# Multiprotein Bridging Factor 1 (mbf1), Drosophila melanogaster

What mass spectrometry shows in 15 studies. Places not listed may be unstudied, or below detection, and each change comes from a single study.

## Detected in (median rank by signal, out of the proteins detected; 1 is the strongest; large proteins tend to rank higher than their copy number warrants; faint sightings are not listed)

* testis	#570 of 5700 (1 study)
* embryo	#480 of 1600 (1 study)
* S2 cells	#610 of 1400 (1 study)
* S2R+ cells	#1100 of 4200 (1 study)
* head	#1300 of 5300 (3 studies, 1000 to 1800)
* S2 cells (Drosophila melanogaster with Cricket paralysis virus)	#660 of 1400 (1 study)
* prepupa	#1500 of 6900 (1 study)
* larva	#1600 of 5100 (2 studies, 810 to 2500)
* midgut	#1500 of 2400 (1 study)

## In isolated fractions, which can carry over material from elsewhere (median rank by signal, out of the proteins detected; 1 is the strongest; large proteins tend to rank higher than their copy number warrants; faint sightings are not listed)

* L2-4 cells, soluble nuclear extract	#310 of 3800 (1 study)
* embryo, nucleus	#340 of 3600 (1 study)
* L2-4 cells, chromatin	#510 of 3400 (1 study)
* S2 cells, lipid droplets	#620 of 4100 (1 study)
* L2-4 cells, cytoplasm	#750 of 3300 (1 study)
* L2-4 cells, final pellet	#800 of 3300 (1 study)
* L2-4 cells, membranes	#950 of 3900 (1 study)
* Kc167 cells, nucleus	#990 of 3600 (1 study)

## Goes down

* fat body of third instar Drosophila melanogaster larvae; POLγ exonuclease-deficient mtDNA mutator vs tamas wild-type control: 1.6× (n=4)

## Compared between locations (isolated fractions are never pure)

* Drosophila melanogaster; jump muscle vs flight muscle: 2.2× higher (n=2)